## Whole-cell proteome of Chlamydomonas reinhardtii PetA-His wild-type cells under anoxia (rows 1–171 of 3435)

Whole cells of a wild-type Chlamydomonas reinhardtii strain carrying a six-histidine tag on cytochrome f (PetA) were grown in acetate-containing TAP medium and sampled under anoxic conditions. This strain was the recipient for chloroplast transformation in a study of the cytochrome b6f subunit IV (PetD), so it serves as the reference for the PetD mutants. Anoxia reduces the plastoquinone pool and normally drives cells into State 2, in which the STT7 kinase phosphorylates light-harvesting proteins.

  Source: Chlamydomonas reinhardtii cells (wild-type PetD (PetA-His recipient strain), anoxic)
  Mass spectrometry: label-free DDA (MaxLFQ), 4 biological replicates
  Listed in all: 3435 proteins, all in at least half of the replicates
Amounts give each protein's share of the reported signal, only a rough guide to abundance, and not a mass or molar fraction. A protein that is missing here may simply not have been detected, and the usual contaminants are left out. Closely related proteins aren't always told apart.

rank	gene or accession	name	share (%)
1	PETE	Plastocyanin, chloroplastic	3.1
2	Cre01.g066917.t1.1	LHCBM1 Light-harvesting Chlorophyll a/b binding protein of LHCII aka Cre01.g066917_4532.1	2.9
3	CreCp.g802313_4532.1	rbcL RuBisCO large subunit	2.2
4	Cre12.g548400.t1.2	LHCBM2 Light-harvesting protein of photosystem II aka Cre12.g548400_4532.1	1.9
5	PSBP	Oxygen-evolving enhancer protein 2, chloroplastic	1.4
6	CHLRE_09g396213v5	PSBO Photosystem II Oxygen Evolution Enhancer protein 1 aka PSBO1 aka Cre09.g396213_4532.1 aka Cre09.g396213_4532.2 aka Cre09.g396213_4532.3	1.4
7	Lhcb4	Chlorophyll a-b binding protein CP29	1.3
8	Cre06.g283050.t1.2	LHCA1 light-harvesting protein of photosystem I aka Cre06.g283050_4532.1 aka Cre06.g283050_4532.2	1.2
9	PSBQ	Oxygen-evolving enhancer protein 3, chloroplastic	1.1
10	Cre04.g232104.t1.1	LHCBM3 Light-harvesting complex II chlorophyll a/b binding protein M3 aka Cre04.g232104_4532.1	1.1
11	CreCp.g802297_4532.1	psbB photosystem II P680 chlorophyll A apoprotein	1.1
12	CreCp.g802329_4532.1	psbD photosystem II protein D2	0.97
13	RBCS1	Ribulose bisphosphate carboxylase small subunit, chloroplastic 1	0.94
14	CHLRE_12g498600v5	EEF1A1 Eukaryotic translation elongation factor 1 alpha	0.89
15	Cre03.g156900.t1.2	LHCBM5 Light-harvesting Chlorophyll a/b binding protein of LHCII aka Cre03.g156900_4532.1	0.82
16	PSAF	Photosystem I reaction center subunit III, chloroplastic	0.76
17	Cre06.g278213.t1.1	LHCA6 Light-harvesting protein of photosystem I	0.71
18	CreCp.g802332_4532.1	psaC photosystem I iron-sulfur center	0.7
19	CreCp.g802314_4532.1	atpA ATP synthase CF1 alpha chain	0.66
20	CreCp.g802323_4532.1	atpB ATPase beta chain	0.65
21	CreCp.g802331_4532.1	psbC photosystem II 43 kDa protein	0.62
22	TUBB1	Tubulin beta-1/beta-2 chain	0.59
23	Cre06.g272650.t1.2	LHCA8 Light-harvesting protein of photosystem I aka Cre06.g272650_4532.1	0.55
24	Cre16.g687900.t1.2	LHCA7 Light-harvesting protein of photosystem I aka Cre16.g687900_4532.1 aka Cre16.g687900_4532.2 aka Cre16.g687900_4532.3	0.53
25	psaD	Photosystem I reaction center subunit II, chloroplastic	0.52
26	CHLRE_06g263250v5	__unknown protein__	0.51
27	CHLRE_06g282800v5	ICL1 Isocitrate lyase aka Cre06.g282800_4532.1 aka Cre06.g282800_4532.2 aka Cre06.g282800_4532.3	0.48
28	ALDCHL	Fructose-bisphosphate aldolase 1, chloroplastic	0.47
29	Cre10.g425900.t1.2	LHCA5 Light-harvesting protein 5 of photosystem I aka Cre10.g425900_4532.1 aka Cre10.g425900_4532.4 aka Cre10.g425900_4532.2 aka Cre10.g425900_4532.3	0.46
30	PSAE	Photosystem I reaction center subunit IV, chloroplastic	0.46
31	GAPA	Glyceraldehyde-3-phosphate dehydrogenase A, chloroplastic	0.46
32	TUBA1	Tubulin alpha-1 chain	0.45
33	CHLRE_10g436550v5	LCI5 Low-CO2-inducible protein 5 aka EPYC1 aka Cre10.g436550_4532.1	0.44
34	CHLRE_02g143050v5	RPP2 Acidic ribosomal protein P2 aka RPLP2 aka Cre02.g143050_4532.1	0.44
35	CreCp.g802321_4532.1	psbA photosystem II protein D1 aka CreCp.g802285_4532.1	0.43
36	CreCp.g802312_4532.1	psaB photosystem I P700 apoprotein A2	0.43
37	PSAG	Photosystem I reaction center subunit V, chloroplastic	0.42
38	CHLRE_07g344950v5	LHCA9 Light-harvesting protein of photosystem I aka Cre07.g344950_4532.1 aka Cre07.g344950_4532.2	0.41
39	PETO	Cytochrome b6-f complex subunit petO, chloroplastic	0.41
40	Cre03.g194850.t1.2		0.39
41	ABT	ADP,ATP carrier protein	0.38
42	CHLRE_01g002500v5	COP1 Chlamyopsin 1 aka COP21 aka Cre01.g002500_4532.1	0.35
43	CHLRE_11g467770v5	PGK1 Phosphoglycerate kinase, chloroplast precursor aka Cre11.g467770_4532.1	0.34
44	CHLRE_12g486300v5	PSAL Photosystem I reaction center subunit L aka PSAL1 aka Cre12.g486300_4532.1	0.34
45	CreCp.g802282_4532.1	psaA_exon3 photosystem I P700 apoprotein A1 transpliced exon 3 of 3	0.34
46	CHLRE_03g204250v5	SAH1 S-Adenosyl homocysteine hydrolase aka Cre03.g204250_4532.2	0.33
47	CreCp.g802263_4532.1	petA apocytochrome f precursor	0.33
48	CHLRE_02g114600v5	PRX2 2-cys Peroxiredoxin aka Cre02.g114600_4532.1	0.32
49	CHLRE_13g581650v5	PRPL7 Chloroplast ribosomal protein L7/L12 aka Cre13.g581650_4532.1 aka Cre13.g581650_4532.2	0.32
50	CHLRE_11g467578v5	__unknown protein__ aka Cre11.g467578_4532.1	0.31
51	CreCp.g802267_4532.1	tufA elongation factor 1-alpha	0.31
52	PSAH	Photosystem I reaction center subunit VI, chloroplastic	0.3
53	CHLRE_09g397697v5	RPL4 Ribosomal protein L4	0.29
54	Cre16.g673650.t1.1	LHCB5 Light-harvesting minor chlorophyll a/b binding protein of photosystem II aka Cre16.g673650_4532.1	0.29
55	CHLRE_01g042750v5	ACH1 Aconitate hydratase aka Cre01.g042750_4532.1 aka Cre01.g042750_4532.2	0.26
56	H4-I	Histone H4	0.26
57	CHLRE_03g180750v5	METE Cobalamin-dependent methionine synthase	0.25
58	PRKA	Phosphoribulokinase, chloroplastic	0.24
59	CHLRE_11g476750v5	FNR1 Ferredoxin-NADP reductase, chloroplast aka Cre11.g476750_4532.1	0.24
60	Cre02.g116750.t1.1		0.24
61	CHLRE_06g264750v5	Histone H2A	0.24
62	CHLREDRAFT_168484	Small ribosomal subunit protein eS1	0.24
63	CHLRE_07g353450v5	ACS3 Acetyl-CoA synthetase/ligase aka Cre07.g353450_4532.5 aka Cre07.g353450_4532.4 aka Cre07.g353450_4532.2 aka Cre07.g353450_4532.3	0.24
64	CHLRE_02g080200v5	TRK1 Transketolase aka Cre02.g080200_4532.1	0.23
65	CHLRE_06g258800v5	GP2 Hydroxyproline-rich glycoprotein component of the outer cell wall	0.23
66	CHLRE_12g516200v5	Elongation factor Tu, chloroplastic	0.23
67	CHLRE_12g508750v5	LHCA2 Light-harvesting protein of photosystem I aka Cre12.g508750_4532.1	0.22
68	CHLRE_17g701200v5	RPL14 Cytosolic 80S ribosomal protein L14 aka Cre17.g701200_4532.1 aka Cre17.g701200.t1.2	0.21
69	CHLRE_02g102250v5	RPS3 Cytosolic 80S ribosomal protein S3	0.21
70	CHLRE_17g701650v5	RPL27 Cytosolic 80S ribosomal protein L27 aka Cre17.g701650_4532.1	0.21
71	Cre14.g801627_4532.3	__unknown protein__	0.21
72	CHLRE_06g285250v5	LHCBM6 Light-harvesting Chloropyll a/b binding protein of LHCII type I, chloroplast precursor aka Cre06.g285250_4532.1	0.21
73	ATPD	ATP synthase delta chain, chloroplastic	0.21
74	CHLRE_12g520500v5	RPP0 Acidic ribosomal protein P0, Ribosomal protein L10 aka RPLP0 aka Cre12.g520500_4532.1	0.2
75	Cre06.g257500.t1.2	FTT2 14-3-3 protein aka POC8 aka Cre06.g257500_4532.1 aka Cre06.g257500_4532.2 aka Cre06.g257500_4532.3	0.2
76	CHLRE_09g400650v5	RPS6 Cytosolic 80S ribosomal protein S6 aka Cre09.g400650_4532.1 aka Cre09.g400650_4532.2	0.2
77	CHLRE_12g494050v5	RPL9 Cytosolic 80S ribosomal protein L9	0.2
78	Cre03.g144807.t1.1	MAS1 Malate synthase	0.2
79	CHLRE_12g537800v5	RPL7 Cytosolic 80S ribosomal protein L7 aka Cre12.g537800_4532.2	0.2
80	CHLRE_06g272800v5	RPS8 Cytosolic 80S ribosomal protein S8 aka Cre06.g272800_4532.2	0.2
81	CHLRE_10g433950v5	__unknown protein__ aka Cre10.g433950_4532.1	0.19
82	GBLP	Small ribosomal subunit protein RACK1	0.19
83	CHLRE_01g062172v5	HBV1 Histone H2B variant aka Cre01.g062172_4532.1	0.19
84	ATP2	ATP synthase subunit beta, mitochondrial	0.19
85	CHLRE_12g528000v5	FAP303 Flagellar Associated Protein 303 aka Cre12.g528000_4532.1	0.19
86	CHLRE_05g233050v5	FAP162 Flagellar Associated Protein 162 aka Cre05.g233050_4532.1	0.19
87	CHLRE_06g264800v5	HTB14 Histone H2B aka Cre06.g264800_4532.1	0.19
88	Cre11.g801318_4532.1	PSBW1 Photosystem II reaction center W protein, chloroplastic	0.19
89	CreCp.g802318_4532.1	atpF ATP synthase CF0 B subunit	0.19
90	CHLRE_14g620600v5	PHC2 Pherophorin-chlamydomonas homolog 2	0.19
91	Cre10.g452050.t1.2	LHCA4 light-harvesting protein of photosystem I	0.18
92	CHLRE_10g420750v5	RPL30 Cytosolic 80S ribosomal protein L30 aka Cre10.g420750_4532.2 aka Cre10.g420750_4532.3	0.18
93	CHLRE_08g360900v5	RPS15 Cytosolic 80S ribosomal protein S15 aka Cre08.g360900_4532.1	0.18
94	CHLRE_14g630100v5	RPL13 Cytosolic 80S ribosomal protein L12 aka Cre14.g630100_4532.1 aka Cre14.g630100_4532.3 aka Cre14.g630100_4532.2	0.18
95	RPS14	Small ribosomal subunit protein uS11	0.18
96	CHLRE_01g027000v5	RPL11 Cytosolic 80S ribosomal protein L11 aka Cre01.g027000_4532.1	0.18
97	CHLRE_12g528750v5	RPL12 Cytosolic 80S ribosomal protein L12 aka Cre12.g528750_4532.1	0.18
98	Cre10.g436050.t1.2	FSD1 Fe superoxide dismutase aka Cre10.g436050_4532.1	0.18
99	CHLRE_16g666301v5	RPS30 Cytosolic 80S ribosomal protein S30	0.17
100	CHLRE_06g250100v5	HSP70B Heat shock protein 70B	0.17
101	ATPC	ATP synthase gamma chain, chloroplastic	0.17
102	CHLRE_12g529400v5	RPS27E1 Cytosolic 80S ribosomal protein S27, isoform A aka Cre12.g529400_4532.1	0.17
103	CHLRE_06g282500v5	RPL23A Cytosolic 80S ribosomal protein L23a aka Cre06.g282500_4532.1	0.16
104	Cre02.g082500.t1.1	PSAN Photosystem I reaction center subunit N aka PSAN1 aka Cre02.g082500_4532.1 aka Cre02.g082500_4532.2 aka Cre02.g082500_4532.3	0.16
105	CHLRE_12g513200v5	PGH1 Enolase aka ENO1 aka Cre12.g513200_4532.1	0.16
106	Cre06.g257601.t1.2	PRX1 2-cys Peroxiredoxin aka Cre06.g257601_4532.1 aka Cre06.g257601_4532.2	0.16
107	CHLRE_06g272950v5	RPS18 Cytosolic 80S ribosomal protein S18 aka Cre06.g272950_4532.1	0.16
108	METM	S-adenosylmethionine synthase	0.16
109	CHLRE_03g185550v5	SEBP1 Sedoheptulose-1,7-bisphosphatase	0.16
110	CHLRE_02g075700v5	RPL19 Cytosolic 80S ribosomal protein L19 aka Cre02.g075700_4532.1 aka Cre02.g075700_4532.2	0.16
111	CHLRE_02g093650v5	__unknown protein__ aka Cre02.g093650_4532.2	0.16
112	CHLRE_09g391097v5	RPL24 Cytosolic 80S ribosomal protein L4	0.16
113	CHLRE_06g308250v5	RPS4 Cytosolic 80S ribosomal protein S4 aka Cre06.g308250_4532.1 aka Cre06.g308250_4532.2 aka Cre06.g308250_4532.3 aka Cre06.g308250_4532.4	0.16
114	CHLRE_12g484050v5	RPL36 Cytosolic 80S ribosomal protein L36 aka Cre12.g484050_4532.1	0.16
115	RBCS2	Ribulose bisphosphate carboxylase small subunit, chloroplastic 2	0.15
116	P52908	14-3-3-like protein	0.15
117	CHLRE_01g002300v5	CYN19-2 Cyclophilin aka CYN19B aka Cre01.g002300_4532.1 aka Cre01.g002300_4532.3	0.15
118	Cre11.g467573.t1.1	LHCA3 light-harvesting chlorophyll-a/b protein of photosystem I (Type III) aka Cre11.g467573_4532.1	0.15
119	CHLRE_10g456200v5	RPS24 Cytosolic 80S ribosomal protein S24 aka Cre10.g456200_4532.1	0.15
120	CHLRE_06g265000v5	HTR13 Histone H3	0.15
121	CHLRE_12g530650v5	GLN2 Glutamine synthetase aka Cre12.g530650_4532.1 aka Cre12.g530650.t2.1	0.15
122	CHLRE_09g394200v5	FAP102 Flagellar Associated Protein 102 aka Cre09.g394200_4532.1	0.15
123	CHLRE_08g372100v5	HSP70A Heat shock protein 70A aka Cre08.g372100_4532.1 aka Cre08.g372100_4532.2	0.15
124	CHLRE_12g512600v5	RPL18 Cytosolic 80S ribosomal protein L18 aka Cre12.g512600_4532.1	0.14
125	CHLRE_05g243800v5	PSB27 conserved expressed protein involved in PSII biogenesis aka Cre05.g243800_4532.1	0.14
126	CHLRE_03g195388v5	__unknown protein__ aka Cre03.g195388_4532.1	0.14
127	petC	Cytochrome b6-f complex iron-sulfur subunit, chloroplastic	0.14
128	CHLRE_12g510450v5	RPS28 Cytosolic 80S ribosomal protein S28	0.14
129	GP1	Vegetative cell wall protein gp1	0.14
130	CHLRE_12g529651v5	RPL7A Cytosolic 80S ribosomal protein L7a	0.14
131	CHLRE_01g047750v5	RPL18A Cytosolic 80S ribosomal protein L18a aka Cre01.g047750_4532.1	0.14
132	CHLRE_03g172300v5	MPC5 Mitochondrial phosphate carrier protein aka PHT3A aka Cre03.g172300_4532.1	0.14
133	CHLRE_06g284250v5	LHCBM8 Light-harvesting Chlorophyll a/b binding protein of LHCII aka Cre06.g284250_4532.1	0.14
134	CHLRE_08g359750v5	RPS9 Cytosolic 80S ribosomal protein S9 aka Cre08.g359750_4532.1 aka Cre08.g359750.t2.1	0.14
135	CHLRE_16g650550v5	FAP103 Flagellar Associated Protein 103 aka Cre16.g650550_4532.1 aka Cre16.g650550.t1.2	0.14
136	CHLRE_02g101350v5	RPL10A Cytosolic 80S ribosomal protein L10a aka Cre02.g101350_4532.1	0.13
137	CHLRE_12g511900v5	RPE1 Ribulose phosphate-3-epimerase, chloroplast precursor aka Cre12.g511900_4532.1 aka Cre12.g511900_4532.2	0.13
138	CHLRE_09g393200v5	HSP70C Heat shock protein 70C	0.13
139	Cre04.g229300.t1.1	RCA1 rubisco activase aka Cre04.g229300_4532.1 aka Cre04.g229300_4532.2	0.13
140	CHLRE_16g682300v5	RPS26 Cytosolic 80S ribosomal protein S26 aka Cre16.g682300_4532.1	0.13
141	CHLRE_16g672650v5	Mitochondrial substrate carrier protein	0.13
142	CHLRE_06g294950v5	ENR1 Enoyl-[acyl-carrier-protein] reductase aka Cre06.g294950_4532.1	0.13
143	CHLRE_03g172000v5	KAR1 3-oxoacy-[acyl-carrier-protein] reductase aka Cre03.g172000_4532.1	0.13
144	CHLRE_12g498900v5	RPS7 Cytosolic 80S ribosomal protein S7 aka Cre12.g498900_4532.1 aka Cre12.g498900_4532.2	0.13
145	CreCp.g802304_4532.1	psbE cytochrome b559 alpha subunit	0.13
146	CHLRE_06g285401v5	FAP355 Histone-like Flagellar Associated protein aka Cre06.g285401_4532.1	0.13
147	Cre01.g032300.t1.2		0.13
148	CHLRE_01g011000v5	RPL6 Cytosolic 80S ribosomal protein L6 aka Cre01.g011000_4532.1	0.13
149	CHLRE_17g702900v5	GPR1/FUN34/YaaH family membrane protein aka GFY4 aka Cre17.g702900_4532.1	0.13
150	CHLRE_01g051500v5	Uncharacterized protein	0.13
151	Cre10.g452800.t1.2	LCIB Low-CO2-inducible protein B aka LCIB1 aka Cre10.g452800_4532.1	0.12
152	CHLRE_13g604650v5	__unknown protein__ aka Cre13.g604650_4532.1 aka Cre13.g604650.t2.1 aka Cre13.g604650_4532.2	0.12
153	CHLRE_09g388200v5	RPL10 Cytosolic 80S ribosomal protein L10 aka Cre09.g388200_4532.1 aka Cre09.g388200_4532.2 aka Cre09.g388200_4532.3 aka Cre09.g388200_4532.4	0.12
154	CHLRE_09g411100v5	Plectin/eS10 N-terminal domain-containing protein	0.12
155	CHLRE_12g532550v5	RPL13A Cytosolic 80S ribosomal protein L13a	0.12
156	CHLRE_12g535851v5	RPL8 Cytosolic 80S ribosomal protein L8	0.12
157	CHLRE_01g039250v5	RPS2 Cytosolic 80S ribosomal protein S2 aka Cre01.g039250.t2.1	0.12
158	CHLRE_12g498250v5	RPS17 Cytosolic 80S ribosomal protein S17 aka Cre12.g498250_4532.1	0.12
159	CHLRE_09g396400v5	UBQ2 Bi-ubiquitin aka Cre09.g396400_4532.1	0.12
160	CHLRE_07g343700v5	OGD2 Dihydrolipoamide succinyltransferase, oxoglutarate dehydrogenase E2 component aka Cre07.g343700_4532.1 aka Cre07.g343700_4532.4 aka Cre07.g343700_4532.3	0.12
161	CHLRE_08g382500v5	RPS25 Cytosolic 80S ribosomal protein S25 aka Cre08.g382500_4532.1	0.12
162	CHLRE_06g273600v5	RPS27A Cytosolic 80S ribosomal protein S27a aka Cre06.g273600_4532.1	0.12
163	CHLRE_06g261450v5	High mobility group protein	0.12
164	CHLRE_16g660150v5	__unknown protein__	0.12
165	CHLRE_06g298650v5	EIF4A Eukaryotic initiation factor 4A	0.12
166	CHLRE_10g417700v5	RPL3 Cytosolic 80S ribosomal protein L3	0.12
167	CHLRE_07g331900v5	RPS13 Cytosolic 80S ribosomal protein S13 aka Cre07.g331900_4532.1	0.12
168	CHLRE_02g115200v5	RPL27A Cytosolic 80S ribosomal protein L27a aka Cre02.g115200_4532.1	0.12
169	Cre02.g088200.t1.2	RB60 Protein disulfide isomerase 1 aka Cre02.g088200_4532.2	0.12
170	CHLRE_01g034400v5	PGL1 6-phosphogluconolactonase aka Cre01.g034400_4532.1 aka Cre01.g034400_4532.2 aka Cre01.g034400_4532.3	0.11
171	CHLRE_06g290950v5	RPS5 Cytosolic 80S ribosomal protein S5 aka Cre06.g290950_4532.1	0.11

Plastocyanin, LHCII proteins (LHCBM1, LHCBM2, LHCBM3), the oxygen-evolving enhancer proteins and RuBisCO subunits head the list, which is typical of a photosynthetic alga. Isocitrate lyase ranks high, in line with acetate feeding through the glyoxylate cycle. The pyrenoid linker EPYC1 (LCI5) also ranks among the abundant proteins.